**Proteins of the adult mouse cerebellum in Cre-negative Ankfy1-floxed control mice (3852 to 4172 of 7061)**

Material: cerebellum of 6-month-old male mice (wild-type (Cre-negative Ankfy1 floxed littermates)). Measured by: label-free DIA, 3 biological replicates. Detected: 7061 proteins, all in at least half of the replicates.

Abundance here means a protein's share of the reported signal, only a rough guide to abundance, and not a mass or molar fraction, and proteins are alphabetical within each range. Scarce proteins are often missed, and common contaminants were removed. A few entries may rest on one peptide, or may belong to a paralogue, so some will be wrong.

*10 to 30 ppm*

| Gene | Name |
| --- | --- |
| A2m | Alpha-2-macroglobulin-P |
| Aars2 | Alanine--tRNA ligase, mitochondrial |
| Abhd11 | sn-1-specific diacylglycerol lipase ABHD11 |
| Acad11 | Acyl-CoA dehydrogenase family member 11 |
| Acap2 | Arf-GAP with coiled-coil, ANK repeat and PH domain-containing protein 2 |
| Acot8 | Acyl-coenzyme A thioesterase 8 |
| Adgrb3 | Adhesion G protein-coupled receptor B3 |
| Adora1 | Adenosine receptor A1 |
| Adrm1 | Proteasomal ubiquitin receptor ADRM1 |
| Afg1l | AFG1-like ATPase |
| Ahctf1 | Protein ELYS |
| Akt3 | RAC-gamma serine/threonine-protein kinase |
| Alkbh5 | RNA demethylase ALKBH5 |
| Anapc5 | Anaphase-promoting complex subunit 5 |
| Ankmy2 | Ankyrin repeat and MYND domain-containing protein 2 |
| Ankrd17 | Ankyrin repeat domain-containing protein 17 |
| Arap2 | Arf-GAP with Rho-GAP domain, ANK repeat and PH domain-containing protein 2 |
| Arhgap32 | Rho GTPase-activating protein 32 |
| Arl15 | ADP-ribosylation factor-like protein 15 |
| Atg12 | Ubiquitin-like protein ATG12 |
| Atp2c1 | Calcium-transporting ATPase type 2C member 1 |
| Atrx | Transcriptional regulator ATRX |
| Atxn7l3b | Ataxin-7-like protein 3B |
| Bace1 | Beta-secretase 1 |
| Bag2 | BAG family molecular chaperone regulator 2 |
| Bcat2 | Branched-chain-amino-acid aminotransferase, mitochondrial |
| Becn1 | Beclin-1 |
| Bltp3b | Bridge-like lipid transfer protein family member 3B |
| Brd3 | Bromodomain-containing protein 3 |
| Camkk1 | Calcium/calmodulin-dependent protein kinase kinase 1 |
| Camsap1 | Calmodulin-regulated spectrin-associated protein 1 |
| Capg | Macrophage-capping protein |
| Capn5 | Calpain-5 |
| Carmil1 | F-actin-uncapping protein LRRC16A |
| Cbarp | Voltage-dependent calcium channel beta subunit-associated regulatory protein |
| Ccdc177 | Coiled-coil domain-containing protein 177 |
| Cd2bp2 | CD2 antigen cytoplasmic tail-binding protein 2 |
| Cdk5rap3 | CDK5 regulatory subunit-associated protein 3 |
| Cebpzos | Protein CEBPZOS |
| Cetn2 | Centrin-2 |
| Chd8 | Chromodomain-helicase-DNA-binding protein 8 |
| Chid1 | Chitinase domain-containing protein 1 |
| Chmp3 | Charged multivesicular body protein 3 |
| Cic | Protein capicua homolog |
| Clcc1 | Chloride channel CLIC-like protein 1 |
| Clcn2 | Chloride channel protein 2 |
| Clip3 | CAP-Gly domain-containing linker protein 3 |
| Cnih4 | Protein cornichon homolog 4 |
| Commd4 | COMM domain-containing protein 4 |
| Commd9 | COMM domain-containing protein 9 |
| Cox7a1 | Cytochrome c oxidase subunit 7A1, mitochondrial |
| Cpsf1 | Cleavage and polyadenylation specificity factor subunit 1 |
| Cpsf2 | Cleavage and polyadenylation specificity factor subunit 2 |
| Crygd | Gamma-crystallin D |
| Ctc1 | CST complex subunit CTC1 |
| Ctsa | Lysosomal protective protein |
| Cyth2 | Cytohesin-2 |
| Dap | Death-associated protein 1 |
| Ddhd2 | Triacylglycerol hydrolase DDHD2 |
| Dennd5a | DENN domain-containing protein 5A |
| Dglucy | D-glutamate cyclase, mitochondrial |
| Dhx36 | ATP-dependent DNA/RNA helicase DHX36 |
| Dis3 | Exosome complex exonuclease RRP44 |
| Dis3l2 | DIS3-like exonuclease 2 |
| Dlgap3 | Disks large-associated protein 3 |
| Drg1 | Developmentally-regulated GTP-binding protein 1 |
| Dym | Dymeclin |
| Egfr | Epidermal growth factor receptor |
| Ehd2 | EH domain-containing protein 2 |
| Elp4 | Elongator complex protein 4 |
| En2 | Homeobox protein engrailed-2 |
| Enpp2 | Autotaxin |
| Eny2 | Transcription and mRNA export factor ENY2 |
| Erc2 | ERC protein 2 |
| Ercc1 | DNA excision repair protein ERCC-1 |
| Ergic3 | Endoplasmic reticulum-Golgi intermediate compartment protein 3 |
| Erlec1 | Endoplasmic reticulum lectin 1 |
| Exoc6b | Exocyst complex component 6B |
| Exosc8 | Exosome complex component RRP43 |
| Fan1 | Fanconi-associated nuclease 1 |
| Fbxo21 | F-box only protein 21 |
| Fgfr3 | Fibroblast growth factor receptor 3 |
| Fhip2a | FHF complex subunit HOOK interacting protein 2A |
| Flad1 | FAD synthase |
| Frmd5 | FERM domain-containing protein 5 |
| Gale | UDP-glucose 4-epimerase |
| Galk2 | N-acetylgalactosamine kinase |
| Galm | Galactose mutarotase |
| Gatad2a | Transcriptional repressor p66 alpha |
| Gatm | Glycine amidinotransferase, mitochondrial |
| Gdpd5 | Glycerophosphodiester phosphodiesterase domain-containing protein 5 |
| Gla | Alpha-galactosidase A |
| Glcci1 | Glucocorticoid-induced transcript 1 protein |
| Gmeb1 | Glucocorticoid modulatory element-binding protein 1 |
| Gosr2 | Golgi SNAP receptor complex member 2 |
| Gpr162 | Probable G-protein coupled receptor 162 |
| Gramd1b | Protein Aster-B |
| Grin2a | Glutamate receptor ionotropic, NMDA 2A |
| Gsdme | Gasdermin-E |
| Gskip | GSK3B-interacting protein |
| Gspt2 | Eukaryotic peptide chain release factor GTP-binding subunit ERF3B |
| Gstt3 | Glutathione S-transferase theta-3 |
| Gtf3c1 | General transcription factor 3C polypeptide 1 |
| Gucy1a1 | Guanylate cyclase soluble subunit alpha-1 |
| Heatr3 | HEAT repeat-containing protein 3 |
| Hid1 | Protein HID1 |
| Hmga1 | High mobility group protein HMG-I/HMG-Y |
| Ift22 | Intraflagellar transport protein 22 homolog |
| Igsf11 | Immunoglobulin superfamily member 11 |
| Igsf9b | Protein turtle homolog B |
| Inpp5f | Phosphatidylinositide phosphatase SAC2 |
| Ints9 | Integrator complex subunit 9 |
| Irf2bp2 | Interferon regulatory factor 2-binding protein 2 |
| Irgm1 | Immunity-related GTPase family M protein 1 |
| Irs2 | Insulin receptor substrate 2 |
| Itga3 | Integrin alpha-3 |
| Itga6 | Integrin alpha-6 |
| Itgb5 | Integrin beta-5 |
| Itih3 | Inter-alpha-trypsin inhibitor heavy chain H3 |
| Itpr3 | Inositol 1,4,5-trisphosphate-gated calcium channel ITPR3 |
| Iws1 | Protein IWS1 homolog |
| Kcnj12 | ATP-sensitive inward rectifier potassium channel 12 |
| Kcnt1 | Potassium channel subfamily T member 1 |
| Kdm1a | Lysine-specific histone demethylase 1A |
| Kif1b | Kinesin-like protein KIF1B |
| Klc4 | Kinesin light chain 4 |
| Klhl22 | Kelch-like protein 22 |
| Krt8 | Keratin, type II cytoskeletal 8 |
| Lamp2 | Lysosome-associated membrane glycoprotein 2 |
| Lamtor4 | Ragulator complex protein LAMTOR4 |
| Lclat1 | Lysocardiolipin acyltransferase 1 |
| Lemd2 | LEM domain-containing protein 2 |
| Lemd3 | Inner nuclear membrane protein Man1 |
| Lhpp | Phospholysine phosphohistidine inorganic pyrophosphate phosphatase |
| Lima1 | LIM domain and actin-binding protein 1 |
| Lrig1 | Leucine-rich repeats and immunoglobulin-like domains protein 1 |
| Maea | E3 ubiquitin-protein transferase MAEA |
| Marchf5 | E3 ubiquitin-protein ligase MARCHF5 |
| Mcee | Methylmalonyl-CoA epimerase, mitochondrial |
| Mgst1 | Microsomal glutathione S-transferase 1 |
| Mia2 | Melanoma inhibitory activity protein 2 |
| Mical1 | [F-actin]-monooxygenase MICAL1 |
| Mlst8 | Target of rapamycin complex subunit LST8 |
| Mmgt1 | ER membrane protein complex subunit 5 |
| Mob3b | MOB kinase activator 3B |
| Morf4l1 | Mortality factor 4-like protein 1 |
| Mrfap1 | MORF4 family-associated protein 1 |
| Mrpl19 | Large ribosomal subunit protein bL19m |
| Mrpl32 | Large ribosomal subunit protein bL32m |
| Mrpl38 | Large ribosomal subunit protein mL38 |
| Mrpl41 | Large ribosomal subunit protein mL41 |
| Mrpl45 | Large ribosomal subunit protein mL45 |
| Mrps15 | Small ribosomal subunit protein uS15m |
| Mrps18b | Small ribosomal subunit protein mS40 |
| Mrps33 | Small ribosomal subunit protein mS33 |
| Mrps7 | Small ribosomal subunit protein uS7m |
| Mrps9 | Small ribosomal subunit protein uS9m |
| Mta3 | Metastasis-associated protein MTA3 |
| Mterf2 | Transcription termination factor 2, mitochondrial |
| Mtmr12 | Myotubularin-related protein 12 |
| Mtmr2 | Phosphatidylinositol-3,5-bisphosphate 3-phosphatase MTMR2 |
| Myo1c | Unconventional myosin-Ic |
| Naa20 | N-alpha-acetyltransferase 20 |
| Nacc1 | Nucleus accumbens-associated protein 1 |
| Naprt | Nicotinate phosphoribosyltransferase |
| Nck2 | Cytoplasmic protein NCK2 |
| Nek4 | Serine/threonine-protein kinase Nek4 |
| Nell2 | Protein kinase C-binding protein NELL2 |
| Nenf | Neudesin |
| Nfic | Nuclear factor 1 C-type |
| Niban2 | Protein Niban 2 |
| Nr2c2 | Nuclear receptor subfamily 2 group C member 2 |
| Nrip2 | Nuclear receptor-interacting protein 2 |
| Nt5e | 5'-nucleotidase |
| Nup37 | Nucleoporin Nup37 |
| Ogfod1 | Prolyl 3-hydroxylase OGFOD1 |
| P2rx7 | P2X purinoceptor 7 |
| Paf1 | RNA polymerase II-associated factor 1 homolog |
| Pak5 | Serine/threonine-protein kinase PAK 5 |
| Palmd | Palmdelphin |
| Pals1 | Protein PALS1 |
| Paxbp1 | PAX3- and PAX7-binding protein 1 |
| Pdcl3 | Phosducin-like protein 3 |
| Pde12 | 2',5'-phosphodiesterase 12 |
| Pde9a | High affinity cGMP-specific 3',5'-cyclic phosphodiesterase 9A |
| Penk | Proenkephalin-A |
| Pfkfb2 | 6-phosphofructo-2-kinase/fructose-2,6-bisphosphatase 2 |
| Phip | PH-interacting protein |
| Phldb1 | Pleckstrin homology-like domain family B member 1 |
| Pick1 | PRKCA-binding protein |
| Pik3r2 | Phosphatidylinositol 3-kinase regulatory subunit beta |
| Pkig | cAMP-dependent protein kinase inhibitor gamma |
| Plekha7 | Pleckstrin homology domain-containing family A member 7 |
| Pls1 | Plastin-1 |
| Plscr1 | Phospholipid scramblase 1 |
| Pofut2 | GDP-fucose protein O-fucosyltransferase 2 |
| Poglut1 | Protein O-glucosyltransferase 1 |
| Polr2d | DNA-directed RNA polymerase II subunit RPB4 |
| Polr2j | DNA-directed RNA polymerase II subunit RPB11 |
| Ppm1l | Protein phosphatase 1L |
| Ppox | Protoporphyrinogen oxidase |
| Ppp6r1 | Serine/threonine-protein phosphatase 6 regulatory subunit 1 |
| Prelp | Prolargin |
| Prkag2 | 5'-AMP-activated protein kinase subunit gamma-2 |
| Prp4k | Serine/threonine-protein kinase PRP4 homolog |
| Psmg1 | Proteasome assembly chaperone 1 |
| Ptk2 | Focal adhesion kinase 1 |
| Ptpre | Receptor-type tyrosine-protein phosphatase epsilon |
| Ptprn2 | Receptor-type tyrosine-protein phosphatase N2 |
| Purg | Purine-rich element-binding protein gamma |
| Pym1 | Partner of Y14 and mago |
| Q3TQI7 | Splicing factor C9orf78 homolog |
| Q8WUR0 | Protein C19orf12 homolog |
| Q922M7 | Ashwin |
| Q9D9H8 | Mitochondrial protein C2orf69 homolog |
| Rab1b | Ras-related protein Rab-1B |
| Rab22a | Ras-related protein Rab-22A |
| Rab27a | Ras-related protein Rab-27A |
| Ralgapa1 | Ral GTPase-activating protein subunit alpha-1 |
| Ranbp9 | Ran-binding protein 9 |
| Rapgef2 | Rap guanine nucleotide exchange factor 2 |
| Rbm15 | RNA-binding protein 15 |
| Rbp1 | Retinol-binding protein 1 |
| Rcn1 | Reticulocalbin-1 |
| Rdh12 | Retinol dehydrogenase 12 |
| Reep6 | Receptor expression-enhancing protein 6 |
| Rela | Transcription factor p65 |
| Reln | Reelin |
| Rgs10 | Regulator of G-protein signaling 10 |
| Rgs17 | Regulator of G-protein signaling 17 |
| Rhot2 | Mitochondrial Rho GTPase 2 |
| Rmnd1 | Required for meiotic nuclear division protein 1 homolog |
| Rnf11 | RING finger protein 11 |
| Rnf123 | E3 ubiquitin-protein ligase RNF123 |
| Rprd2 | Regulation of nuclear pre-mRNA domain-containing protein 2 |
| Rrs1 | Ribosome biogenesis regulatory protein homolog |
| Rtf1 | RNA polymerase-associated protein RTF1 homolog |
| Samd14 | Sterile alpha motif domain-containing protein 14 |
| Samd8 | Sphingomyelin synthase-related protein 1 |
| Sash1 | SAM and SH3 domain-containing protein 1 |
| Scfd2 | Sec1 family domain-containing protein 2 |
| Scrib | Protein scribble homolog |
| Sdf2l1 | Stromal cell-derived factor 2-like protein 1 |
| Sec24a | Protein transport protein Sec24A |
| Sema4b | Semaphorin-4B |
| Sh3kbp1 | SH3 domain-containing kinase-binding protein 1 |
| Sin3a | Paired amphipathic helix protein Sin3a |
| Sipa1l3 | Signal-induced proliferation-associated 1-like protein 3 |
| Slc13a3 | Na(+)/dicarboxylate cotransporter 3 |
| Slc25a13 | Electrogenic aspartate/glutamate antiporter SLC25A13, mitochondrial |
| Slc35e1 | Solute carrier family 35 member E1 |
| Slc43a2 | Large neutral amino acids transporter small subunit 4 |
| Slc49a4 | Solute carrier family 49 member 4 |
| Slc4a3 | Anion exchange protein 3 |
| Slc9a1 | Sodium/hydrogen exchanger 1 |
| Slirp | SRA stem-loop-interacting RNA-binding protein, mitochondrial |
| Slx9 | Ribosome biogenesis protein SLX9 homolog |
| Smarca4 | SWI/SNF-related matrix-associated actin-dependent regulator of chromatin subfamily A member 4 |
| Smchd1 | Structural maintenance of chromosomes flexible hinge domain-containing protein 1 |
| Smcr8 | Guanine nucleotide exchange protein SMCR8 |
| Snx9 | Sorting nexin-9 |
| Spast | Spastin |
| Spesp1 | Sperm equatorial segment protein 1 |
| Spon1 | Spondin-1 |
| Srp14 | Signal recognition particle 14 kDa protein |
| Srr | Serine racemase |
| Stau1 | Double-stranded RNA-binding protein Staufen homolog 1 |
| Stk11 | Serine/threonine-protein kinase STK11 |
| Strip2 | Striatin-interacting proteins 2 |
| Supt6h | Transcription elongation factor SPT6 |
| Surf1 | Surfeit locus protein 1 |
| Syap1 | Synapse-associated protein 1 |
| Synm | Synemin |
| Tab1 | TGF-beta-activated kinase 1 and MAP3K7-binding protein 1 |
| Taok1 | Serine/threonine-protein kinase TAO1 |
| Tbc1d13 | TBC1 domain family member 13 |
| Tbc1d15 | TBC1 domain family member 15 |
| Tbc1d5 | TBC1 domain family member 5 |
| Tbce | Tubulin-specific chaperone E |
| Tbcel | Tubulin-specific chaperone cofactor E-like protein |
| Tbk1 | Serine/threonine-protein kinase TBK1 |
| Tbl2 | Transducin beta-like protein 2 |
| Tesc | Calcineurin B homologous protein 3 |
| Tgfbrap1 | Transforming growth factor-beta receptor-associated protein 1 |
| Tgm2 | Protein-glutamine gamma-glutamyltransferase 2 |
| Thoc5 | THO complex subunit 5 homolog |
| Thrsp | Thyroid hormone-inducible hepatic protein |
| Timm21 | Mitochondrial import inner membrane translocase subunit Tim21 |
| Tlcd1 | TLC domain-containing protein 1 |
| Tmed8 | Protein TMED8 |
| Tmem106b | Transmembrane protein 106B |
| Tmem177 | Transmembrane protein 177 |
| Tmem222 | Transmembrane protein 222 |
| Tmem230 | Transmembrane protein 230 |
| Tmem41b | Transmembrane protein 41B |
| Tmod1 | Tropomodulin-1 |
| Tor1a | Torsin-1A |
| Trappc10 | Trafficking protein particle complex subunit 10 |
| Trappc2 | Trafficking protein particle complex subunit 2 |
| Trim67 | Tripartite motif-containing protein 67 |
| Trmt11 | tRNA (guanine(10)-N(2))-methyltransferase TRMT11 |
| Trmt112 | Multifunctional methyltransferase subunit TRM112-like protein |
| Tsc1 | Hamartin |
| Ttc38 | Tetratricopeptide repeat protein 38 |
| Ube2a | Ubiquitin-conjugating enzyme E2 A |
| Ubqln4 | Ubiquilin-4 |
| Usp8 | Ubiquitin carboxyl-terminal hydrolase 8 |
| Uvrag | UV radiation resistance-associated protein |
| Vamp8 | Vesicle-associated membrane protein 8 |
| Vkorc1l1 | Vitamin K epoxide reductase complex subunit 1-like protein 1 |
| Wdr11 | WD repeat-containing protein 11 |
| Wdr45 | WD repeat domain phosphoinositide-interacting protein 4 |
| Wdr45b | WD repeat domain phosphoinositide-interacting protein 3 |
| Wrnip1 | ATPase WRNIP1 |
| Wwp1 | NEDD4-like E3 ubiquitin-protein ligase WWP1 |
| Yrdc | Threonylcarbamoyl-AMP synthase |
| Zc3h18 | Zinc finger CCCH domain-containing protein 18 |
| Zcchc17 | Zinc finger CCHC domain-containing protein 17 |
| Zcchc8 | Zinc finger CCHC domain-containing protein 8 |
| Zfyve19 | Abscission/NoCut checkpoint regulator |
| Zswim8 | Zinc finger SWIM domain-containing protein 8 |